**Small ribosomal subunit protein uS15 (RPS13) in Homo sapiens (entries 1 to 264 of 1322)**

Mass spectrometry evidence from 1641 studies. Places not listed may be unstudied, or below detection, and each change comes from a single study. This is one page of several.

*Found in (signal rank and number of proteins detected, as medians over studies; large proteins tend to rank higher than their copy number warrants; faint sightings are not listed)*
HEK293A cells; rank 17 of 4400 (1 study)
rectal cancer; rank 20 of 4000 (1 study)
RCC4 cells; rank 30 of 6300 (1 study)
293T cells (Homo sapiens with Severe acute respiratory syndrome coronavirus 2); rank 53 of 7600 (1 study)
143B cells; rank 43 of 4500 (1 study)
ChiPS4 cells; rank 42 of 3900 (1 study)
VL-17A cells; rank 53 of 6100 (1 study)
pelvis bone marrow; rank 55 of 5500 (1 study)
OV81.2 cells; rank 63 of 7200 (1 study)
NCI-H660 cells; rank 74 of 9500 (1 study)
IMR-90 cells; rank 66 of 7500 (1 study)
brain endothelial cells; rank 73 of 8500 (1 study)
QBI-293 cells; rank 67 of 7000 (1 study)
HT-29 cells; rank 69 of 7100 (6 studies, 30 to 1100)
MFM223 and MDA-MB-231 cells; rank 68 of 6900 (1 study)
iPSC-derived cardiomyocyte differentiation culture; rank 55 of 4400 (1 study)
SK-MEL-147 cells; rank 76 of 8000 (1 study)
HEK293T cells (Homo sapiens with Severe acute respiratory syndrome coronavirus 2); rank 62 of 5200 (1 study)
lung adenocarcinoma cells; rank 65 of 5600 (3 studies, 62 to 160)
kidney endothelial cells; rank 80 of 8500 (1 study)
lymphoma cell lines; rank 84 of 9100 (1 study)
BLM cells; rank 78 of 7700 (1 study)
LNCaP AI cells; rank 75 of 6700 (1 study)
lung endothelial cells; rank 85 of 8500 (1 study)
A375R cells; rank 71 of 5600 (1 study)
vertebra bone marrow; rank 73 of 5400 (1 study)
SK-MEL-2 cells; rank 81 of 6600 (1 study)
skin organoid epidermis; rank 86 of 7100 (1 study)
COR-L24 cells; rank 99 of 8500 (1 study)
HMy2.C1R cells; rank 97 of 7700 (1 study)
NCI-H23 cells; rank 82 of 5400 (2 studies, 66 to 99)
mobilized peripheral blood CD34+ cells; rank 100 of 8300 (1 study)
OV231 cells; rank 97 of 7200 (1 study)
hESC-derived organoids; rank 98 of 7200 (1 study)
liver endothelial cells; rank 110 of 8400 (1 study)
T-REx-293 cells; rank 100 of 7100 (2 studies, 82 to 120)
JSQ-3 cells; rank 68 of 3300 (1 study)
Flp-In T-REx 293 cells; rank 110 of 8300 (1 study)
blood outgrowth endothelial cells; rank 110 of 8300 (1 study)
AC16 cells; rank 98 of 6500 (2 studies, 97 to 98)
LPS141 cells; rank 99 of 6600 (1 study)
cholangiocytes; rank 110 of 7500 (1 study)
MEG-01 cells; rank 110 of 7300 (2 studies, 95 to 120)
OVCAR-3 cells; rank 110 of 7300 (3 studies, 81 to 300)
JHOC-5 cells; rank 110 of 6900 (2 studies, 50 to 160)
leukemic stem/progenitor cells; rank 120 of 7800 (1 study)
RD cells; rank 120 of 7700 (2 studies, 48 to 180)
trophectoderm-like cells; rank 120 of 8600 (1 study)
endothelial colony forming cells; rank 120 of 8300 (1 study)
Ramos cells; rank 89 of 4500 (5 studies, 64 to 210)
SQ20B cells; rank 76 of 3200 (1 study)
HT-1080 cells; rank 95 of 5000 (5 studies, 38 to 120)
TT cells; rank 120 of 8100 (1 study)
teratoma; rank 79 of 3400 (1 study)
lung microvascular endothelial cells; rank 92 of 4600 (1 study)
SW480 cells; rank 110 of 6500 (9 studies, middle half 83 to 130)
cardiac endothelial cells; rank 130 of 8400 (1 study)
ventricular zone; rank 74 of 2600 (1 study)
aortic endothelial cells; rank 120 of 6100 (2 studies, 74 to 160)
LN-18 cells; rank 70 of 2300 (1 study)
pelvis; rank 110 of 5400 (1 study)
SU.86.86 cells; rank 130 of 7900 (1 study)
SK-N-BE(2)-C cells; rank 100 of 4700 (1 study)
MDA-MB-415 cells; rank 97 of 4000 (1 study)
A2780 cells; rank 120 of 6100 (4 studies, 35 to 280)
MV4-11 cells; rank 120 of 6300 (6 studies, 40 to 190)
Huh7 cells (Homo sapiens with MERS coronavirus); rank 130 of 6900 (1 study)
skull bone marrow; rank 100 of 4300 (1 study)
AGS cells; rank 120 of 5300 (3 studies, 57 to 150)
skin tumor; rank 94 of 3500 (2 studies, 69 to 120)
melanoma; rank 140 of 7300 (3 studies, 95 to 500)
HFF-1 cells; rank 110 of 4700 (4 studies, 37 to 210)
A375 cells; rank 120 of 5600 (16 studies, middle half 87 to 180)
WM239A cells; rank 140 of 7200 (1 study)
fibroblasts; rank 120 of 5700 (6 studies, 45 to 1000)
PEO1 cells; rank 130 of 6300 (1 study)
induced pluripotent stem cells; rank 140 of 7000 (20 studies, middle half 74 to 230)
A549-ACE2 cells (Homo sapiens with Severe acute respiratory syndrome coronavirus 2); rank 120 of 5700 (3 studies, 110 to 650)
H4 cells; rank 120 of 5100 (1 study)
pluripotent stem cells; rank 120 of 5600 (1 study)
brain microvascular endothelial cells; rank 120 of 4900 (5 studies, 100 to 300)
DU145 cells; rank 130 of 6200 (2 studies, 60 to 200)
cortical plate; rank 86 of 2600 (1 study)
adipose-derived stem cells; rank 94 of 3100 (1 study)
U-87 MG cells; rank 120 of 5200 (4 studies, 35 to 390)
H1299 cells; rank 140 of 7300 (3 studies, 93 to 520)
Flp-In 293 cells; rank 150 of 7700 (1 study)
CD4+ CAR-T cells; rank 120 of 5100 (1 study)
SD-1 cells; rank 130 of 5700 (1 study)
NCI-H2030 cells; rank 130 of 5600 (2 studies, 94 to 160)
EA.hy926 cells; rank 150 of 7900 (2 studies, 130 to 180)
A549-ACE2 cells; rank 130 of 5700 (3 studies, 120 to 650)
melanoma tumor; rank 90 of 2700 (1 study)
neural progenitor cells; rank 130 of 5700 (5 studies, 56 to 980)
RPE1 cells; rank 94 of 3000 (6 studies, 51 to 170)
KM12C cells; rank 140 of 6800 (1 study)
ES-2 cells; rank 120 of 4800 (1 study)
AML blasts; rank 130 of 5800 (2 studies, 45 to 220)
double-positive cells; rank 130 of 5800 (1 study)
HAP1 cells; rank 150 of 7000 (12 studies, middle half 120 to 410)
CD8+ CAR-T cells; rank 140 of 6400 (1 study)
SW620 cells; rank 130 of 5000 (6 studies, 80 to 200)
RKO cells; rank 130 of 5200 (9 studies, middle half 110 to 330)
UT-7 cells; rank 140 of 5900 (1 study)
KCNR cells; rank 170 of 8700 (1 study)
HCC1937 cells; rank 120 of 4100 (1 study)
A549 cells (Homo sapiens with Influenza A virus); rank 150 of 7100 (4 studies, 110 to 580)
A549-ACE2 cells (Homo sapiens with Severe acute respiratory syndrome-related coronavirus); rank 140 of 5700 (1 study)
iPSC-derived cardiac cells; rank 160 of 6800 (1 study)
pancreas; rank 110 of 3600 (6 studies, 23 to 170)
293T cells; rank 140 of 5400 (2 studies, 54 to 220)
NIH:OVCAR-3 cells; rank 130 of 4900 (1 study)
cultured adipocytes; rank 150 of 6000 (1 study)
A549 cells (Homo sapiens with Influenza B virus); rank 140 of 5300 (1 study)
B-ALL cells; rank 83 of 1800 (1 study)
induced neurons; rank 150 of 5900 (5 studies, 80 to 3500)
BE(2)-C cells; rank 140 of 5400 (2 studies, 140 to 150)
MD55A3 cells; rank 170 of 7700 (1 study)
HMEC-1 cells; rank 110 of 3300 (1 study)
pheochromocytoma cells; rank 120 of 3600 (1 study)
KYSE-270 cells; rank 180 of 8300 (1 study)
astrocytes; rank 120 of 4000 (3 studies, 110 to 200)
OCI-AML2 cells; rank 140 of 5200 (2 studies, 67 to 220)
MOLM-13 cells; rank 140 of 4800 (4 studies, 35 to 300)
fibroblasts (Homo sapiens with Human betaherpesvirus 5); rank 160 of 6900 (1 study)
exocrine pancreas; rank 150 of 5800 (2 studies, 130 to 170)
KM12SM cells; rank 160 of 6700 (1 study)
gastric cancer cell lines; rank 170 of 7500 (1 study)
BT40 cells; rank 140 of 4600 (1 study)
SK-MEL-28 cells; rank 170 of 7000 (2 studies, 120 to 220)
HUVEC-CS cells; rank 160 of 5900 (1 study)
OCI-AML3 cells; rank 130 of 4300 (3 studies, 62 to 240)
HEL92.1.7 cells; rank 160 of 5800 (1 study)
neural stem cells; rank 190 of 8400 (2 studies, 17 to 360)
SKM-1 cells; rank 160 of 6000 (1 study)
OECM-1 cells; rank 170 of 6700 (1 study)
patient-derived tumoroids; rank 170 of 6600 (1 study)
LS174T cells; rank 140 of 4700 (2 studies, 98 to 190)
tumor pericytes; rank 160 of 5600 (1 study)
1321N1 cells; rank 220 of 11000 (1 study)
PSN1 cells; rank 200 of 8900 (1 study)
MAST109 cells; rank 200 of 8700 (1 study)
MKN cells; rank 99 of 2200 (1 study)
Huh7 cells; rank 170 of 6500 (14 studies, middle half 100 to 260)
neurons; rank 160 of 5800 (1 study)
jejunal enteroids; rank 170 of 6700 (1 study)
22Rv1 cells; rank 150 of 5100 (9 studies, middle half 78 to 380)
PC-3 cells; rank 170 of 6400 (9 studies, middle half 100 to 300)
OPM-2 cells; rank 190 of 8100 (1 study)
EOL-1 cells; rank 160 of 5900 (1 study)
telencephalic organoids; rank 160 of 5900 (1 study)
colorectal adenoma; rank 150 of 5200 (2 studies, 110 to 200)
IGROV1 cells; rank 160 of 5200 (1 study)
HEK293 cells; rank 160 of 5400 (53 studies, middle half 100 to 230)
Huh7 xenograft tumor (Homo sapiens with Mus musculus); rank 140 of 4400 (1 study)
SeAx cells; rank 130 of 3500 (1 study)
HPNE cells; rank 150 of 4900 (1 study)
Ishikawa cells; rank 160 of 5400 (2 studies, 51 to 270)
DAOY cells; rank 170 of 5900 (2 studies, 140 to 200)
SK-N-BE(2) cells; rank 180 of 6600 (2 studies, 84 to 270)
LS180 cells; rank 230 of 11000 (1 study)
Huh7 cells (Homo sapiens with SARS coronavirus); rank 180 of 6500 (1 study)
OCI cells; rank 120 of 2900 (1 study)
OVSAHO cells; rank 160 of 5000 (1 study)
bone marrow mesenchymal stem cells; rank 140 of 4000 (3 studies, 87 to 360)
pericytes; rank 180 of 6500 (1 study)
OE33 cells; rank 150 of 4600 (2 studies, 130 to 170)
A431 cells; rank 180 of 6200 (4 studies, 72 to 720)
RS4;11 cells; rank 170 of 5800 (1 study)
HEL cells; rank 170 of 5500 (1 study)
bone marrow mesenchymal progenitor cells; rank 130 of 3500 (1 study)
Mast97 cells; rank 210 of 8700 (1 study)
LP-1 cells; rank 200 of 8100 (1 study)
MCF10A cells; rank 140 of 3400 (11 studies, middle half 94 to 240)
low-grade serous ovarian carcinoma cell lines; rank 170 of 5500 (1 study)
BJ-5ta cells; rank 190 of 6400 (1 study)
SCC61 cells; rank 130 of 3300 (1 study)
HFF-1 cells (Homo sapiens with Monkeypox virus); rank 130 of 3000 (1 study)
vertebra; rank 180 of 5700 (1 study)
K562 cells; rank 180 of 5900 (24 studies, middle half 90 to 650)
SKOV3-IP1 cells; rank 190 of 6300 (1 study)
OVCAR-8 cells; rank 180 of 6000 (3 studies, 130 to 1000)
gingival fibroblasts (Homo sapiens with Human alphaherpesvirus 1); rank 170 of 5200 (1 study)
imBMEP-A cells; rank 140 of 3500 (1 study)
limbal epithelial stem cells; rank 160 of 4100 (1 study)
MM6 cells; rank 190 of 5900 (1 study)
colon cancer cells; rank 190 of 6100 (1 study)
VCaP cells; rank 190 of 6300 (2 studies, 81 to 300)
LX-2 cells; rank 210 of 7300 (2 studies, 160 to 260)
HFF-1 cells (Homo sapiens with Human betaherpesvirus 5); rank 170 of 5100 (1 study)
HepG2 cells; rank 180 of 5700 (22 studies, middle half 120 to 350)
MelJuSo cells; rank 170 of 5000 (2 studies, 120 to 230)
AMO-1 cells; rank 160 of 3900 (2 studies, 130 to 180)
bone marrow; rank 150 of 3800 (2 studies, 73 to 240)
CD34+ hematopoietic stem/progenitor cells; rank 210 of 7000 (1 study)
SIG-M5 cells; rank 190 of 5800 (1 study)
liver sinusoidal endothelial cells; rank 210 of 6800 (1 study)
HEK293T cells; rank 180 of 5100 (48 studies, middle half 110 to 270)
MM.1S cells; rank 190 of 5600 (8 studies, middle half 150 to 440)
H1944 cells; rank 130 of 2700 (1 study)
OMM2.5 cells; rank 150 of 3400 (1 study)
SH-SY5Y cells; rank 210 of 7100 (16 studies, middle half 160 to 260)
intervertebral disc (Homo sapiens with Mycobacterium tuberculosis); rank 95 of 1400 (1 study)
THP-1 cells; rank 170 of 4400 (20 studies, middle half 130 to 370)
T47D cells; rank 170 of 4300 (8 studies, middle half 140 to 280)
CD4+ T cells; rank 190 of 5200 (4 studies, 180 to 370)
OCI-AML5 cells; rank 200 of 5900 (1 study)
mature scar; rank 98 of 1400 (1 study)
iPSC-derived endothelial cells; rank 210 of 6700 (1 study)
HUVEC; rank 200 of 6000 (7 studies, 43 to 370)
H4 neuroglioma cells; rank 150 of 3500 (1 study)
KM12 cells; rank 200 of 5500 (2 studies, 150 to 240)
hCMEC/D3 cells; rank 200 of 5500 (2 studies, 57 to 330)
lentoid bodies; rank 250 of 8700 (1 study)
hepatic progenitor cells; rank 150 of 3400 (1 study)
RMG-1 cells; rank 130 of 2500 (1 study)
ME-1 cells; rank 200 of 5800 (1 study)
hematopoietic stem cells; rank 160 of 3500 (1 study)
PLB-985 cells; rank 210 of 5900 (1 study)
cardiac fibroblasts; rank 150 of 3200 (2 studies, 130 to 180)
dermal fibroblasts; rank 200 of 5300 (10 studies, middle half 120 to 280)
A549 cells; rank 210 of 6200 (31 studies, middle half 120 to 480)
SK-MEL-239 cells; rank 180 of 4700 (1 study)
LGG275 astrocytoma cells; rank 200 of 5300 (1 study)
SaOS-2 cells; rank 200 of 5400 (2 studies, 140 to 260)
MIA PaCa-2 cells; rank 190 of 5100 (13 studies, middle half 160 to 320)
CD4+CCR6+ T cells; rank 190 of 5000 (1 study)
cultured cancer cells; rank 250 of 8300 (1 study)
bone marrow reticulocytes; rank 110 of 1700 (1 study)
SK-HEP-1 cells; rank 160 of 3600 (1 study)
colon goblet cells; rank 220 of 6800 (1 study)
NLF cells; rank 160 of 3600 (1 study)
C1R cells; rank 130 of 2200 (1 study)
embryo; rank 96 of 1200 (1 study)
PNT1A cells; rank 200 of 5300 (1 study)
MOLT-16 cells; rank 160 of 3400 (1 study)
iPSC-derived midbrain dopaminergic neurons; rank 230 of 6800 (2 studies, 130 to 340)
HCT116 cells; rank 200 of 5100 (34 studies, middle half 160 to 330)
CHLA-266 cells; rank 150 of 2700 (1 study)
PL-21 cells; rank 220 of 5700 (1 study)
conventional CD4+ T cells; rank 160 of 3000 (1 study)
CHME3 cells; rank 180 of 3800 (1 study)
JeKo-1 cells; rank 220 of 5500 (1 study)
PL45 cells; rank 140 of 2500 (1 study)
3D bone model; rank 170 of 3300 (1 study)
T cells; rank 180 of 3700 (7 studies, 63 to 840)
Jurkat cells; rank 210 of 5000 (20 studies, middle half 94 to 270)
RH36 cells; rank 190 of 4300 (1 study)
Expi293F cells; rank 170 of 3400 (1 study)
MKL-1 cells (Homo sapiens with Merkel cell polyomavirus); rank 180 of 3900 (1 study)
triple-negative breast cancer cells; rank 140 of 2300 (1 study)
skin fibroblasts; rank 190 of 4100 (8 studies, middle half 110 to 260)
SET-2 cells; rank 230 of 5900 (1 study)
SUM159PT cells; rank 220 of 5600 (6 studies, 79 to 440)
hepatic stellate cells; rank 240 of 6400 (1 study)
embryonic stem cells; rank 250 of 7100 (6 studies, 27 to 960)
AML cells; rank 230 of 5800 (4 studies, 72 to 2700)
iPSC-derived cardiomyocytes; rank 200 of 4600 (8 studies, middle half 150 to 340)
U-937 cells; rank 210 of 4900 (7 studies, 100 to 470)
H460 cells; rank 210 of 4800 (2 studies, 170 to 250)
iPSC-derived neurons; rank 250 of 6800 (6 studies, 52 to 400)
aortic smooth muscle cells; rank 220 of 5300 (1 study)
dermal microvascular endothelial cells; rank 250 of 6700 (2 studies, 54 to 440)
CD3+ T cells; rank 170 of 3100 (1 study)